# Proteome of mouse activated CD8 T cells in G0/early G1 phase (rows 1–259 of 6740)

CD8 T cells from lymph nodes of OT-1 TCR-transgenic mice were activated with their cognate ovalbumin peptide and expanded in culture. The asynchronous cells were then fixed, immunostained and sorted by DNA content and phosphorylated Rb. Cells with 2N DNA and low Rb phosphorylation were collected, which represents quiescent and early G1 cells that have not yet passed the restriction point.

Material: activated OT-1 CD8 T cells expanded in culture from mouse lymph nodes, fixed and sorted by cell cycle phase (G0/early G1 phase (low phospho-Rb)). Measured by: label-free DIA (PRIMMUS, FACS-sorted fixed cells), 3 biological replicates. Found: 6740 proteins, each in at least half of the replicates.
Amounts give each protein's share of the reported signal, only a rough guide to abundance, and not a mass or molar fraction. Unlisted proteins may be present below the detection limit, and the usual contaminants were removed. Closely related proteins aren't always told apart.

| symbol | protein | amount (%) |
| --- | --- | --- |
| H4c1 | Histone H4 | 10 |
| H2ax | Histone H2AX | 5.1 |
| Actb/Actg1 | Actin, cytoplasmic 1 | 3.8 |
| H3c1/H3c2 | Histone H3.1 | 3.3 |
| H1-3 | Histone H1.3 | 2.4 |
| H2bc3 | Histone H2B type 1-B | 2.1 |
| Gapdh | Glyceraldehyde-3-phosphate dehydrogenase | 1.5 |
| Hsp90ab1 | Heat shock protein HSP 90-beta | 1.3 |
| Eef1a1 | Elongation factor 1-alpha 1 | 1.2 |
| Vim | Vimentin | 1.1 |
| H1-5 | Histone H1.5 | 0.76 |
| Ldha | L-lactate dehydrogenase A chain | 0.67 |
| Tubb5 | Tubulin beta-5 chain | 0.58 |
| Eno1 | Alpha-enolase | 0.58 |
| Hspa8 | Heat shock cognate 71 kDa protein | 0.51 |
| Tuba4a | Tubulin alpha-4A chain | 0.49 |
| Pkm | Pyruvate kinase PKM | 0.47 |
| Coro1a | Coronin-1A | 0.47 |
| Gzmb | Granzyme B(G,H) | 0.45 |
| Ppia | Peptidyl-prolyl cis-trans isomerase A | 0.45 |
| Ran | GTP-binding nuclear protein Ran | 0.44 |
| Pfn1 | Profilin-1 | 0.44 |
| Hnrnpa2b1 | Heterogeneous nuclear ribonucleoproteins A2/B1 | 0.43 |
| Hist1h2af | Histone H2A type 1-F | 0.39 |
| H1-1 | Histone H1.1 | 0.38 |
| H1-2 | Histone H1.2 | 0.37 |
| H1-4 | Histone H1.4 | 0.37 |
| Eef2 | Elongation factor 2 | 0.36 |
| Rps27a | Ubiquitin-ribosomal protein eS31 fusion protein | 0.34 |
| Tuba1a | Tubulin alpha-1A chain | 0.34 |
| Ncl | Nucleolin | 0.33 |
| Rps8 | Small ribosomal subunit protein eS8 | 0.33 |
| Rpl27 | Large ribosomal subunit protein eL27 | 0.31 |
| Tpm3 | Tropomyosin alpha-3 chain | 0.31 |
| Rps3 | Small ribosomal subunit protein uS3 | 0.3 |
| Lcp1 | Plastin-2 | 0.29 |
| Rpl4 | Large ribosomal subunit protein uL4 | 0.28 |
| Npm1 | Nucleophosmin | 0.27 |
| Rps14 | Small ribosomal subunit protein uS11 | 0.26 |
| Rpl14 | Large ribosomal subunit protein eL14 | 0.26 |
| Rps6 | Small ribosomal subunit protein eS6 | 0.26 |
| Msn | Moesin | 0.25 |
| Eif4a1 | Eukaryotic initiation factor 4A-I | 0.25 |
| Hsp90aa1 | Heat shock protein HSP 90-alpha | 0.24 |
| Pgk1 | Phosphoglycerate kinase 1 | 0.23 |
| H2az1/H2az2 | Histone H2A.Z | 0.22 |
| Hnrnpab | Heterogeneous nuclear ribonucleoprotein A/B | 0.22 |
| Rpl27a | Large ribosomal subunit protein uL15 | 0.22 |
| Rpl8 | Large ribosomal subunit protein uL2 | 0.22 |
| Rpl18 | Large ribosomal subunit protein eL18 | 0.22 |
| Aldoa | Fructose-bisphosphate aldolase A | 0.22 |
| Rps9 | Small ribosomal subunit protein uS4 | 0.21 |
| Rps26 | Small ribosomal subunit protein eS26 | 0.21 |
| Atp5f1a | ATP synthase F(1) complex subunit alpha, mitochondrial | 0.21 |
| Thy1 | Thy-1 membrane glycoprotein | 0.21 |
| Rps15a | Small ribosomal subunit protein uS8 | 0.21 |
| Rpl11 | Large ribosomal subunit protein uL5 | 0.21 |
| Rps7 | Small ribosomal subunit protein eS7 | 0.2 |
| Rpl6 | Large ribosomal subunit protein eL6 | 0.2 |
| Rpl7 | Large ribosomal subunit protein uL30 | 0.2 |
| Hnrnpa1 | Heterogeneous nuclear ribonucleoprotein A1 | 0.19 |
| Rpl35 | Large ribosomal subunit protein uL29 | 0.19 |
| Rpl35a | Large ribosomal subunit protein eL33 | 0.19 |
| Rps3a | Small ribosomal subunit protein eS1 | 0.18 |
| Rps2 | Small ribosomal subunit protein uS5 | 0.18 |
| Rpl13 | Large ribosomal subunit protein eL13 | 0.18 |
| Prdx1 | Peroxiredoxin-1 | 0.18 |
| Tkt | Transketolase | 0.17 |
| Rpl17 | Large ribosomal subunit protein uL22 | 0.17 |
| Rps13 | Small ribosomal subunit protein uS15 | 0.17 |
| Pdia3 | Protein disulfide-isomerase A3 | 0.17 |
| Rpl13a | Large ribosomal subunit protein uL13 | 0.17 |
| Rps4x | Small ribosomal subunit protein eS4 | 0.17 |
| Macroh2a1 | Core histone macro-H2A.1 | 0.17 |
| Cfl1 | Cofilin-1 | 0.17 |
| Hnrnpu | Heterogeneous nuclear ribonucleoprotein U | 0.17 |
| Rps18 | Small ribosomal subunit protein uS13 | 0.16 |
| Rpl15 | Large ribosomal subunit protein eL15 | 0.16 |
| Rps19 | Small ribosomal subunit protein eS19 | 0.16 |
| Lgals1 | Galectin-1 | 0.16 |
| Cct8 | T-complex protein 1 subunit theta | 0.16 |
| Rps11 | Small ribosomal subunit protein uS17 | 0.15 |
| Fbl | rRNA 2'-O-methyltransferase fibrillarin | 0.15 |
| Hnrnpa3 | Heterogeneous nuclear ribonucleoprotein A3 | 0.15 |
| Hnrnpk | Heterogeneous nuclear ribonucleoprotein K | 0.15 |
| Rpl31 | Large ribosomal subunit protein eL31 | 0.15 |
| Rpl19 | Large ribosomal subunit protein eL19 | 0.15 |
| Rpsa | Small ribosomal subunit protein uS2 | 0.15 |
| Hnrnpc | Heterogeneous nuclear ribonucleoproteins C1/C2 | 0.15 |
| Rpl34 | Large ribosomal subunit protein eL34 | 0.15 |
| Slc25a5 | ADP/ATP translocase 2 | 0.15 |
| Rack1 | Small ribosomal subunit protein RACK1 | 0.15 |
| Nme2 | Nucleoside diphosphate kinase B | 0.15 |
| Anxa2 | Annexin A2 | 0.15 |
| Myh9 | Myosin-9 | 0.15 |
| Rpl3 | Large ribosomal subunit protein uL3 | 0.14 |
| Rpl10a | Large ribosomal subunit protein uL1 | 0.14 |
| Rpl7a | Large ribosomal subunit protein eL8 | 0.14 |
| Pabpc1 | Polyadenylate-binding protein 1 | 0.14 |
| Ddx5 | Probable ATP-dependent RNA helicase DDX5 | 0.14 |
| Rpl23a | Large ribosomal subunit protein uL23 | 0.13 |
| Sfpq | Splicing factor, proline- and glutamine-rich | 0.13 |
| Rps16 | Small ribosomal subunit protein uS9 | 0.13 |
| Hint1 | Adenosine 5'-monophosphoramidase HINT1 | 0.13 |
| Eef1g | Elongation factor 1-gamma | 0.13 |
| Hnrnpf | Heterogeneous nuclear ribonucleoprotein F | 0.12 |
| Srsf2 | Serine/arginine-rich splicing factor 2 | 0.12 |
| Rpl26 | Large ribosomal subunit protein uL24 | 0.12 |
| Eif5a | Eukaryotic translation initiation factor 5A-1 | 0.12 |
| Hspd1 | 60 kDa heat shock protein, mitochondrial | 0.12 |
| Gnai2 | Guanine nucleotide-binding protein G(i) subunit alpha-2 | 0.12 |
| Atp5f1b | ATP synthase F(1) complex catalytic subunit beta, mitochondrial | 0.12 |
| Rps25 | Small ribosomal subunit protein eS25 | 0.11 |
| Sub1 | Activated RNA polymerase II transcriptional coactivator p15 | 0.11 |
| Mdh2 | Malate dehydrogenase, mitochondrial | 0.11 |
| Lmnb1 | Lamin-B1 | 0.11 |
| Cap1 | Adenylyl cyclase-associated protein 1 | 0.11 |
| Hsp90b1 | Endoplasmin | 0.11 |
| Srsf1 | Serine/arginine-rich splicing factor 1 | 0.11 |
| Rps10 | Small ribosomal subunit protein eS10 | 0.11 |
| Rac2 | Ras-related C3 botulinum toxin substrate 2 | 0.11 |
| Rps23 | Small ribosomal subunit protein uS12 | 0.11 |
| Rac1 | Ras-related C3 botulinum toxin substrate 1 | 0.1 |
| Rplp0 | Large ribosomal subunit protein uL10 | 0.1 |
| Rpl18a | Large ribosomal subunit protein eL20 | 0.1 |
| Rpl12 | Large ribosomal subunit protein uL11 | 0.1 |
| Eef1b | Elongation factor 1-beta | 0.1 |
| Rps28 | Small ribosomal subunit protein eS28 | 0.1 |
| Rpl9 | Large ribosomal subunit protein uL6 | 0.098 |
| Arpc4 | Actin-related protein 2/3 complex subunit 4 | 0.098 |
| Rpl32 | Large ribosomal subunit protein eL32 | 0.098 |
| Ifitm3 | Interferon-induced transmembrane protein 3 | 0.097 |
| Ywhae | 14-3-3 protein epsilon | 0.097 |
| Clic1 | Chloride intracellular channel protein 1 | 0.096 |
| Cct6a | T-complex protein 1 subunit zeta | 0.096 |
| Rpl23 | Large ribosomal subunit protein uL14 | 0.095 |
| Myl6 | Myosin light polypeptide 6 | 0.095 |
| Cct3 | T-complex protein 1 subunit gamma | 0.095 |
| Rpl22 | Large ribosomal subunit protein eL22 | 0.094 |
| Ywhaz | 14-3-3 protein zeta/delta | 0.092 |
| Cct4 | T-complex protein 1 subunit delta | 0.092 |
| Ahcy | Adenosylhomocysteinase | 0.091 |
| Arpc3 | Actin-related protein 2/3 complex subunit 3 | 0.091 |
| Hnrnpd | Heterogeneous nuclear ribonucleoprotein D0 | 0.09 |
| Canx | Calnexin | 0.089 |
| Rpl24 | Large ribosomal subunit protein eL24 | 0.089 |
| Pcna | Proliferating cell nuclear antigen | 0.089 |
| Rpl28 | Large ribosomal subunit protein eL28 | 0.088 |
| Phgdh | D-3-phosphoglycerate dehydrogenase | 0.086 |
| Mif | Macrophage migration inhibitory factor | 0.084 |
| Hmgb2 | High mobility group protein B2 | 0.083 |
| Anxa6 | Annexin A6 | 0.083 |
| Rps20 | Small ribosomal subunit protein uS10 | 0.082 |
| Psma1 | Proteasome subunit alpha type-1 | 0.081 |
| Txn | Thioredoxin | 0.081 |
| Ptbp1 | Polypyrimidine tract-binding protein 1 | 0.081 |
| Calr | Calreticulin | 0.08 |
| Fasn | Fatty acid synthase | 0.08 |
| Nup85 | Nuclear pore complex protein Nup85 | 0.078 |
| Ddx39b | Spliceosome RNA helicase Ddx39b | 0.077 |
| Rps5 | Small ribosomal subunit protein uS7 | 0.077 |
| Phb1 | Prohibitin 1 | 0.077 |
| Cct2 | T-complex protein 1 subunit beta | 0.076 |
| Mybbp1a | Myb-binding protein 1A | 0.076 |
| Hnrnpm | Heterogeneous nuclear ribonucleoprotein M | 0.075 |
| Rps12 | Small ribosomal subunit protein eS12 | 0.075 |
| Rplp1 | Large ribosomal subunit protein P1 | 0.073 |
| Fus | RNA-binding protein FUS | 0.073 |
| Tubb4b | Tubulin beta-4B chain | 0.072 |
| Srsf7 | Serine/arginine-rich splicing factor 7 | 0.071 |
| Cct7 | T-complex protein 1 subunit eta | 0.07 |
| Snrpb | Small nuclear ribonucleoprotein-associated protein B | 0.07 |
| Eef1d | Elongation factor 1-delta | 0.07 |
| Crip1 | Cysteine-rich protein 1 | 0.07 |
| Capzb | F-actin-capping protein subunit beta | 0.07 |
| Rap1b | Ras-related protein Rap-1b | 0.07 |
| S100a6 | Protein S100-A6 | 0.069 |
| Myl12b | Myosin regulatory light chain 12B | 0.069 |
| Plec | Plectin | 0.068 |
| Rpl36 | Large ribosomal subunit protein eL36 | 0.068 |
| Anp32b | Acidic leucine-rich nuclear phosphoprotein 32 family member B | 0.068 |
| Rpl39 | Large ribosomal subunit protein eL39 | 0.067 |
| Rpl21 | Large ribosomal subunit protein eL21 | 0.067 |
| Naca | Nascent polypeptide-associated complex subunit alpha, muscle-specific form | 0.067 |
| Got2 | Aspartate aminotransferase, mitochondrial | 0.067 |
| Ddx21 | Nucleolar RNA helicase 2 | 0.066 |
| Lbr | Delta(14)-sterol reductase LBR | 0.066 |
| Nono | Non-POU domain-containing octamer-binding protein | 0.066 |
| Ybx1 | Y-box-binding protein 1 | 0.066 |
| H2bc14 | Histone H2B type 1-M | 0.066 |
| Vcp | Transitional endoplasmic reticulum ATPase | 0.065 |
| Pgam1 | Phosphoglycerate mutase 1 | 0.065 |
| Tagln2 | Transgelin-2 | 0.065 |
| Cct5 | T-complex protein 1 subunit epsilon | 0.064 |
| Phb2 | Prohibitin-2 | 0.064 |
| Srsf6 | Serine/arginine-rich splicing factor 6 | 0.064 |
| Trim28 | Transcription intermediary factor 1-beta | 0.063 |
| Shmt2 | Serine hydroxymethyltransferase, mitochondrial | 0.063 |
| Arhgdib | Rho GDP-dissociation inhibitor 2 | 0.062 |
| Hspa9 | Stress-70 protein, mitochondrial | 0.062 |
| Wdr1 | WD repeat-containing protein 1 | 0.062 |
| H2-D1 | H-2 class I histocompatibility antigen, D-B alpha chain | 0.062 |
| Rpl38 | Large ribosomal subunit protein eL38 | 0.061 |
| Nbeal2 | Neurobeachin-like protein 2 | 0.06 |
| Ezr | Ezrin | 0.06 |
| Snrnp70 | U1 small nuclear ribonucleoprotein 70 kDa | 0.06 |
| Psma4 | Proteasome subunit alpha type-4 | 0.06 |
| Arpc2 | Actin-related protein 2/3 complex subunit 2 | 0.06 |
| Hspa5 | Endoplasmic reticulum chaperone BiP | 0.06 |
| Hspe1 | 10 kDa heat shock protein, mitochondrial | 0.06 |
| Lgals3 | Galectin-3 | 0.06 |
| Mdh1 | Malate dehydrogenase, cytoplasmic | 0.059 |
| Ass1 | Argininosuccinate synthase | 0.059 |
| Rcc2 | Protein RCC2 | 0.059 |
| Mcm5 | DNA replication licensing factor MCM5 | 0.059 |
| Rps24 | Small ribosomal subunit protein eS24 | 0.059 |
| Cs | Citrate synthase, mitochondrial | 0.058 |
| Serbp1 | SERPINE1 mRNA-binding protein 1 | 0.058 |
| Psma2 | Proteasome subunit alpha type-2 | 0.057 |
| Cltc | Clathrin heavy chain 1 | 0.057 |
| Actr2 | Actin-related protein 2 | 0.057 |
| Rpn1 | Dolichyl-diphosphooligosaccharide--protein glycosyltransferase subunit 1 | 0.055 |
| Actn4 | Alpha-actinin-4 | 0.055 |
| Tpi1 | Triosephosphate isomerase | 0.055 |
| Pa2g4 | Proliferation-associated protein 2G4 | 0.055 |
| Septin7 | Septin-7 | 0.054 |
| Hmgb1 | High mobility group protein B1 | 0.054 |
| Ptprc | Receptor-type tyrosine-protein phosphatase C | 0.054 |
| Raly | RNA-binding protein Raly | 0.054 |
| Gdi2 | Rab GDP dissociation inhibitor beta | 0.053 |
| Rplp2 | Large ribosomal subunit protein P2 | 0.053 |
| Syncrip | Heterogeneous nuclear ribonucleoprotein Q | 0.053 |
| Eif3k | Eukaryotic translation initiation factor 3 subunit K | 0.053 |
| Ostf1 | Osteoclast-stimulating factor 1 | 0.052 |
| Slc3a2 | Amino acid transporter heavy chain SLC3A2 | 0.052 |
| Capza1 | F-actin-capping protein subunit alpha-1 | 0.051 |
| Gnb1 | Guanine nucleotide-binding protein G(I)/G(S)/G(T) subunit beta-1 | 0.051 |
| Tpm4 | Tropomyosin alpha-4 chain | 0.051 |
| G3bp1 | Ras GTPase-activating protein-binding protein 1 | 0.05 |
| Samhd1 | Deoxynucleoside triphosphate triphosphohydrolase SAMHD1 | 0.05 |
| Rpl29 | Large ribosomal subunit protein eL29 | 0.05 |
| Lmnb2 | Lamin-B2 | 0.05 |
| Kpnb1 | Importin subunit beta-1 | 0.05 |
| Tcp1 | T-complex protein 1 subunit alpha | 0.05 |
| Psme1 | Proteasome activator complex subunit 1 | 0.05 |
| Gpi | Glucose-6-phosphate isomerase | 0.049 |
| Rbbp7 | Histone-binding protein RBBP7 | 0.049 |
| Pcbp1 | Poly(rC)-binding protein 1 | 0.049 |
| Atp5mg | ATP synthase F(0) complex subunit g, mitochondrial | 0.049 |
| Rsl1d1 | Ribosomal L1 domain-containing protein 1 | 0.049 |
| Ube2d3 | Ubiquitin-conjugating enzyme E2 D3 | 0.049 |
| Eif2s3x | Eukaryotic translation initiation factor 2 subunit 3, X-linked | 0.049 |
| Tra2b | Transformer-2 protein homolog beta | 0.049 |
| Rpl36a | Large ribosomal subunit protein eL42 | 0.048 |
| Psmb4 | Proteasome subunit beta type-4 | 0.048 |
| Tfrc | Transferrin receptor protein 1 | 0.048 |
| Actr3 | Actin-related protein 3 | 0.047 |
| Hnrnpa0 | Heterogeneous nuclear ribonucleoprotein A0 | 0.047 |
| Stip1 | Stress-induced-phosphoprotein 1 | 0.047 |

Histones, actin, glycolytic enzymes and translation factors lead the list, as in most proliferating cells. Lymphocyte proteins such as coronin-1A, plastin-2 and the cytotoxic protease granzyme B rank high, as expected for activated cytotoxic T cells.